GntR-family protein transcriptional regulator (MSMEG_4121) in Mycolicibacterium smegmatis

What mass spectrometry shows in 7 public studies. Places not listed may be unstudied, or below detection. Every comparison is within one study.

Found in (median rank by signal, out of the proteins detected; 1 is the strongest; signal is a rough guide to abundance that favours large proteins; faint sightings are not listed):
cultured cells	#1100 of 2800 (7 studies, 340 to 2000)

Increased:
heat shock 45 °C for 3 h vs 37 °C, wild type [Mycolicibacterium smegmatis MC2 155 cultures grown in 7H9 medium]: 1.8-fold (n=3)
ΔaltRP deletion vs ΔaltRP complemented with the altRP operon, zinc-limited [cell lysates of Mycolicibacterium smegmatis mc2155 cultured in Sauton's medium without zinc supplementation]: 2.1-fold (n=5)
ΔaltRP deletion vs ΔaltRP complemented with the altRP operon, zinc-limited [ribosomes purified by sucrose cushion from Mycolicibacterium smegmatis mc2155 cultured in Sauton's medium without zinc supplementation]: 2.4-fold (n=5)